## Rhodotorula toruloides RHTO_08068 – Ras-related protein Rab-7A

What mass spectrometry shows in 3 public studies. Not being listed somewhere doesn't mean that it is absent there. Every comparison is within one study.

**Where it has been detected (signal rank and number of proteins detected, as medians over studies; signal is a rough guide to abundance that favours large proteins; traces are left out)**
- cultured cells | rank 640 of 2800 (3 studies, 460 to 670)

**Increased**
- Rhodotorula toruloides cells grown on xylose in batch bioreactors | 120 h stationary phase vs 48 h exponential phase | 1.6x (n=3)
- Rhodotorula toruloides cells grown on xylose in batch bioreactors | 168 h late stationary phase vs 48 h exponential phase | 1.8x (n=3)